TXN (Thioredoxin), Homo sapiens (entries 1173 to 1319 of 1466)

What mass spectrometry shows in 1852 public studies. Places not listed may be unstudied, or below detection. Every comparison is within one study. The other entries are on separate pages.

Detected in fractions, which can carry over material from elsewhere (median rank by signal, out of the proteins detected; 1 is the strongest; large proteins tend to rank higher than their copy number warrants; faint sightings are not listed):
brain, sarkosyl-insoluble fraction [no. 480 of 2500 (1 study)]
A431 cells, culture medium [no. 330 of 1100 (1 study)]
KU812 cells, RNA-binding proteome [no. 370 of 1400 (1 study)]
HEK293 cells, mitochondria [no. 740 of 5200 (4 studies, 480 to 880)]
glomerulus, cellular fraction [no. 490 of 2300 (1 study)]
AsPC-1 cells, culture medium [no. 380 of 1300 (1 study)]
PANC-1 cells, cell surface [no. 400 of 1400 (1 study)]
HEK293T cells, microsomes [no. 840 of 6400 (1 study)]
white matter, extracellular vesicles [no. 630 of 3500 (1 study)]
kidney organoids, cellular fraction [no. 690 of 4100 (1 study)]
foreskin fibroblasts, nucleus [no. 720 of 4500 (1 study)]
HEK293 cells, Sarkosyl-soluble fraction [no. 630 of 3300 (1 study)]
SH-SY5Y cells, plasma membrane [no. 740 of 4600 (1 study)]
Caco-2 cells, extracellular vesicles [no. 450 of 1700 (1 study)]
bronchoalveolar lavage fluid, depleted of abundant proteins [no. 450 of 1700 (1 study)]
HEK293T cells, mitochondria [no. 590 of 2700 (2 studies, 380 to 800)]
HF-TERT fibroblasts, cell surface (Homo sapiens with human cytomegalovirus) [no. 470 of 1700 (1 study)]
brain white matter, myelin [no. 760 of 4600 (1 study)]
MCF7 cells, membrane and organelle fraction [no. 480 of 1800 (1 study)]
SH-SY5Y cells, extracellular neuromelanin-like granules [no. 500 of 1900 (1 study)]
pancreatic cancer cell lines, nucleus [no. 610 of 2800 (1 study)]
appendix, lysosome-enriched fraction [no. 540 of 2100 (1 study)]
fetal cortex cerebroids, cellular CHAPS-soluble fraction [no. 600 of 2700 (1 study)]
HCT116 cells, mitochondria [no. 610 of 2700 (1 study)]
K562 cells, lysosomal insoluble fraction [no. 720 of 3600 (1 study)]
virions (Zaire ebolavirus with Homo sapiens) [no. 690 of 3300 (1 study)]
angular gyrus, sarkosyl-insoluble fraction [no. 760 of 4000 (1 study)]
liver, low-speed pellet [no. 730 of 3600 (1 study)]
umbilical vein endothelial cells, mitochondria (Homo sapiens with Acinetobacter baumannii) [no. 620 of 2600 (1 study)]
liver, microsomes [no. 760 of 3800 (1 study)]
frontal cortex, sarkosyl-insoluble fraction [no. 570 of 2100 (1 study)]
MIA PaCa-2 cells, membranes [no. 600 of 2300 (1 study)]
ascites, extracellular vesicles [no. 690 of 2900 (1 study)]
COLO 205 cells, culture medium [no. 600 of 2200 (1 study)]
kidney tubulointerstitium, cellular fraction [no. 580 of 2000 (1 study)]
EBV B lymphoblastoid cells, cell surface [no. 690 of 2700 (1 study)]
TOM-1 cells, cell surface [no. 630 of 2300 (1 study)]
cerebral cortex, synaptoneurosomes [no. 970 of 5400 (1 study)]
metastatic melanoma tissue, extracellular vesicles [no. 1000 of 6000 (1 study)]
kidney organoids, extracellular matrix [no. 800 of 3500 (1 study)]
MDA-MB-231 cells, nucleus [no. 930 of 4600 (1 study)]
BV-173 cells, cell surface [no. 690 of 2500 (1 study)]
SEM cells, cell surface [no. 680 of 2400 (1 study)]
K562 cells, lysosomes [no. 900 of 3700 (1 study)]
RS4;11 cells, cell surface [no. 770 of 2600 (1 study)]
induced pluripotent stem cells, mitochondria-enriched membranes [no. 920 of 3300 (1 study)]
LNCaP cells, extracellular vesicles [no. 1100 of 3800 (1 study)]
U2OS cells, mitochondria-enriched membranes [no. 1100 of 3900 (1 study)]
Huh7 cells, cytoplasm [no. 1400 of 5700 (1 study)]

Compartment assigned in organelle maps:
cytosol [U2OS cells, NCI-H1568 cells, NCI-H1975 cells, NCI-H2009 cells, HFFF2 cells, HEK293 cells, SGBS adipocytes, SGBS preadipocytes, THP-1 cells, iNeurons, HaCaT cells, CFBE41o- cells]
cytoplasm [MRC-5 cells, fibroblasts, liver]

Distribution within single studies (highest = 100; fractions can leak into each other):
haematopoietic and lymphoid cancer cell lines 100, large intestine cancer cell lines 72, pleura cancer cell lines 70, kidney cancer cell lines 66, down to biliary tract cancer cell lines 24
BT-20 cells 100, HCC1419 cells 87, SUM149PT cells 77, MDA-MB-157 cells 71, down to CAL-51 cells 30
foreskin fibroblasts 100, induced pluripotent stem cells 44, embryoid bodies 24
HT-29 cells 100, RKO cells 34, induced pluripotent stem cells 22
foreskin fibroblasts 100, embryonic stem cells 46, embryoid bodies 42
foreskin fibroblasts 100, embryoid bodies 58, embryonic stem cells 47
A-498 cells 100, Caki-2 cells 86, ECRF24 cells 37, ACHN cells 30, down to Caki-1 cells 26
SUP-B15 cells cell surface 100, EBV B lymphoblastoid cells cell surface 46, SEM cells cell surface 41, RS4;11 cells cell surface 40, down to KOPN-8 cells cell surface 8
MM1 cells 100, Kasumi-1 cells 99, ML-2 cells 90, OCI-AML2 cells 89, down to SET-2 cells 36
G-361 cells 100, A375 cells 73, RPMI-7951 cells 58, SK-MEL-3 cells 52, down to SH-4 cells 36
MDA-MB-231 cells extracellular vesicles 100, MCF7 cells extracellular vesicles 33, ZR-75 cells extracellular vesicles 32, MDA-MB-453 cells extracellular vesicles 26
KYSE-270 cells 100, COR-L24 cells 77, SU.86.86 cells 76, TT cells 37
Hs 766T cells 100, PL45 cells 57, AsPC-1 cells 44, MIA PaCa-2 cells 36
foreskin fibroblasts 100, 2102Ep cells 43, embryonic stem cells 43
NUGC cells 100, MKN cells 59, HFE cells 17
fractions of trophectoderm stem cells: extracellular vesicles 100, whole 55
RPE1 cells 100, HCT116 cells 63, HEK293T cells 58, U2OS cells 41
HuH-1 cells 100, SNU-387 cells 84, HepG2 cells 31, Huh7 cells 30, down to HLF cells 14
colorectal cancer cell lines culture medium 100, lung cancer cell lines culture medium 79, pancreatic cancer cell lines culture medium 58, cancer-associated fibroblasts culture medium 57
HPAC cells 100, SW1990 cells 34, Panc 10.05 cells 15, AsPC-1 cells 10, down to MIA PaCa-2 cells 7
HuH-1 cells 100, SNU-387 cells 82, PH5CM-LTb1 cells 36, HepG2 cells 31, down to HLF cells 13
GIN28 cells 100, GIN8 cells 91, astrocytes 54, GIN31 cells 13
GIN8 cells membranes 100, GIN28 cells membranes 61, GIN31 cells membranes 25, astrocytes membranes 22
CaOV3 cells 100, SK-OV-3 cells 65, JHOC-5 cells 40, ES-2 cells 39, down to A2780 cells 14
red blood cells 100, reticulocytes 52, bone marrow reticulocytes 19
fractions of HEK293T cells: whole 100, microsomes 58, REEP5-positive ER membrane vesicles 27
fractions of HEK293T cells: whole 100, microsomes 59, SEC61b-positive ER membrane vesicles 43
fractions of aorta: whole extract 100, anion exchange early peak 45, anion exchange late peak 19
fractions of aorta: whole extract 100, heparin cation exchange peak 28, anion exchange late peak 10
fractions of MDA-MB-231 cells: blebbisomes 100, large extracellular vesicles 97, motile vesicles 96, small extracellular vesicles 31

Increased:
PeS-9 (4 µM, 48 h) vs DMSO vehicle [human 22Rv1 prostate cancer cells]: 1.7x (n=3)
riboflavin-deficient vs 1 µM riboflavin medium, 96 h [human A375 melanoma cells]: 1.7x (n=5)
riboflavin-deficient vs 1 µM riboflavin medium, 144 h [human A375 melanoma cells]: 1.6x (n=5)
doxycycline-induced EWSR1-FLI1 knockdown vs untreated [human A673 Ewing sarcoma cells with doxycycline-inducible EWSR1-FLI1 shRNA]: 2.5x (n=3)
about 26 weeks vs about 20 weeks of gestation [albumin-depleted amniotic fluid from pregnant women]: 1.4x (n=7)
about 31-33 weeks vs about 20 weeks of gestation [albumin-depleted amniotic fluid from pregnant women]: 2.7x (n=7)
about 31-33 weeks vs about 26 weeks of gestation [albumin-depleted amniotic fluid from pregnant women]: 1.9x (n=7)
SARS-CoV-2 infection vs mock [primary human brain astrocytes cultured from healthy cortical tissue]: 1.6x (n=3)
EBV infection (2 days) vs uninfected [primary B cells isolated from human peripheral blood and cultured]: 1.7x (n=3)
EBV infection (4 days) vs uninfected [primary B cells isolated from human peripheral blood and cultured]: 3.1x (n=3)
EBV infection (7 days) vs uninfected [primary B cells isolated from human peripheral blood and cultured]: 3.7x (n=3)
EBV infection (14 days) vs uninfected [primary B cells isolated from human peripheral blood and cultured]: 3.7x (n=3)
EBV infection (28 days) vs uninfected [primary B cells isolated from human peripheral blood and cultured]: 3.5x (n=3)
24 h after induction vs uninduced, both DMSO vehicle [chromatin fraction of human BLaER1 cells]: 1.5x (n=3)
activated platelet-rich plasma vs platelet-poor plasma [blood plasma fractions of elderly patients after depletion of abundant proteins]: 23x (n=32)
COVID-19 patients vs healthy controls [high-abundance-protein-depleted serum from adult humans]: 1.6x (n=7)
SARS-CoV-2 infection (24 h) vs mock [human Calu-3 cells]: 2.2x (n=3)
hESC-macrophage engraftment vs no macrophages, day 3 [engineered cardiac microtissues from human embryonic stem cell-derived cardiomyocytes and fibroblasts]: 1.6x (n=7)
hESC-macrophage engraftment vs no macrophages, day 14 [engineered cardiac microtissues from human embryonic stem cell-derived cardiomyocytes and fibroblasts]: 1.8x (n=9)
day 70 vs day 0 of differentiation [human cerebral organoids derived from stem cells]: 1.7x (n=4)
day 120 vs day 0 of differentiation [human cerebral organoids derived from stem cells]: 1.7x (n=4)
0.1% blood spike-in vs no blood [cerebrospinal fluid from human donors]: 7.2x (n=4)
1% blood spike-in vs no blood [cerebrospinal fluid from human donors]: 13x (n=4)
24 h after BCR stimulation vs before stimulation [primary chronic lymphocytic leukemia B cells from peripheral blood of patients, cultured ex vivo]: 2.3x (n=6)
48 h after BCR stimulation vs before stimulation [primary chronic lymphocytic leukemia B cells from peripheral blood of patients, cultured ex vivo]: 2.8x (n=6)
96 h after BCR stimulation vs before stimulation [primary chronic lymphocytic leukemia B cells from peripheral blood of patients, cultured ex vivo]: 2.6x (n=6)
covalent PIN1 inhibitor CL41 vs DMSO [cultured human cells]: 1.5x (n=2)
covalent PIN1 inhibitor CL71 vs DMSO [cultured human cells]: 1.6x (n=2)
covalent PIN1 inhibitor CL74 vs DMSO [cultured human cells]: 1.5x (n=2)
orthochromatic stage vs polychromatophilic stage [FACS-sorted erythroid cells from in vitro differentiation of human CD34+ hematopoietic stem and progenitor cells]: 1.5x (n=4)
IL-1β vs vehicle control [human HaCaT keratinocyte cell pellets]: 1.7x (n=5)
CSC-enriched spheroids in serum-free 3D culture vs adherent parental cells in serum-containing medium [human HCT116 colorectal cancer cells]: 1.9x (n=3)
0.2 mM CoCl2 (24 h) vs untreated [human HEK293T cells]: 1.6x (n=3)
LYSET knockout vs wild type [lysosomes purified from human HEK293T cells]: 2.5x (n=3)
HNF4A DNA-binding domain deletion vs wild type, at day 16 [immature hepatocytes (day 16 of differentiation) derived from human embryonic stem cells]: 1.6x (n=4)
9 days of differentiation vs undifferentiated iPSCs [human iPSC-derived NGN2-induced glial-free excitatory neurons (igNeurons) differentiated from iPSCs]: 1.6x (n=3)
day 40 neurons vs undifferentiated iPSCs [human iPSC-derived NGN2-induced glial-free excitatory neurons (igNeurons) differentiated from iPSCs]: 1.9x (n=3)
IFNγ plus LPS (48 h) vs untreated [macrophages differentiated from human induced pluripotent stem cells]: 4.1x (n=3)
IFNγ plus LPS vs IL-4 (48 h) [macrophages differentiated from human induced pluripotent stem cells]: 3.7x (n=3)
day 14 of neuronal differentiation vs undifferentiated iPSCs [human KOLF2.1J iPSCs differentiated into neurons in culture]: 2.7x (n=5)
day 21 of neuronal differentiation vs undifferentiated iPSCs [human KOLF2.1J iPSCs differentiated into neurons in culture]: 3.1x (n=5)
day 1 vs day 0 of doxycycline-induced NGN3 differentiation [human NGN3-inducible iPSC-derived neurons (NGN3m line) differentiated in culture]: 1.9x (n=3)
day 3 vs day 0 of doxycycline-induced NGN3 differentiation [human NGN3-inducible iPSC-derived neurons (NGN3m line) differentiated in culture]: 2x (n=3)
day 4 of differentiation vs day 0 iPSCs [human Ff-I01 iPSCs differentiated into hepatocyte-like cells in 2D culture]: 1.4x (n=2)
apical-out suspension culture vs Matrigel culture, both in differentiation medium for 6 days [human jejunal enteroids derived from adult stem cells]: 1.5x (n=4)
ATP6V1E1 knockdown vs non-targeting control [lysosomes isolated by Lyso-IP from human K562 CRISPRi cells (total lysosomal extract)]: 1.5x (n=3)
day 34 vs day 22 of differentiation [kidney organoids differentiated from human induced pluripotent stem cells]: 1.8x (n=3)
hepatocellular carcinoma vs intrahepatic cholangiocarcinoma on normal liver [fresh-frozen tumour tissue from patients with liver or bile duct cancers]: 2.7x (n=6)
CL1-5 cell line vs CL1-0 cell line [membrane proteins from human lung adenocarcinoma cell lines]: quantified only in CL1-5 (n=3)
classical Hodgkin lymphoma cells vs germinal centre B cells [laser-microdissected cells from FFPE lymph node tissue of a patient with composite lymphoma]: 3.5x (n=4, technical repeats)
classical Hodgkin lymphoma cells vs small lymphocytic lymphoma cells [laser-microdissected cells from FFPE lymph node tissue of a patient with composite lymphoma]: 3.8x (n=4, technical repeats)
M1 macrophages vs monocytes [monocyte-derived myeloid cells from healthy human blood donors vs monocytes from healthy human blood donors]: 4.3x (n=3)
M2 macrophages vs monocytes [monocyte-derived myeloid cells from healthy human blood donors vs monocytes from healthy human blood donors]: 3x (n=3)
tamoxifen-resistant (TAMR) vs parental, both serum-starved and unstimulated [human MCF7 breast cancer cells]: 1.6x (n=3)
cisplatin-resistant vs cisplatin-sensitive [human MDA-MB-231 triple-negative breast cancer cells]: 1.7x (n=3)
palbociclib (7 days) vs DMSO, serum-free medium for the last 24 h [human MDA-MB-231 breast cancer cells]: 1.3x (n=3)
palbociclib (7 days) vs DMSO [serum-free culture medium of human MDA-MB-231 breast cancer cells]: 2x (n=3)
TR-57 (150 nM, 48 h) vs DMSO vehicle [human MDA-MB-231 triple-negative breast cancer cells]: 1.5x (n=11)
MDA-MB-231 triple-negative breast cancer cells vs non-tumorigenic MCF-10A cells [human MDA-MB-231 breast cancer cells vs human MCF-10A breast epithelial cells]: 1.9x (n=9)
M1 polarization (LPS + IFN-gamma) vs M2 polarization (IL-4 + IL-13) [in vitro polarized macrophages derived from blood monocytes of healthy donors]: 2.4x (n=3)
day 59 duct-like organoids vs day 13 pancreatic progenitors [pancreatic cells differentiated in vitro from human embryonic stem cell line HUES8]: 1.6x (n=3)
signet ring carcinoma cells vs non-cancerous epithelial cells [laser-microdissected cells from formalin-fixed prostate tissue of a patient with signet ring cell carcinoma]: 1.8x (n=3)
erythrocytes vs circulating reticulocytes [human erythrocytes isolated from peripheral blood vs human circulating reticulocytes isolated from peripheral blood]: 1.9x (n=4)
enlarged cells vs contact-inhibited cells, both in palbociclib for 6 days [human RPE1 cells arrested in G1 with palbociclib]: 1.4x (n=3)
FLCN knockout vs FLCN wild-type [human RPTEC/TERT1 renal proximal tubular epithelial cells]: 1.9x (n=3)
CTCF degradation by IAA (48 h) vs untreated [human SEM B-cell acute lymphoblastic leukemia cells carrying an auxin-inducible degron on CTCF]: 1.5x (n=3)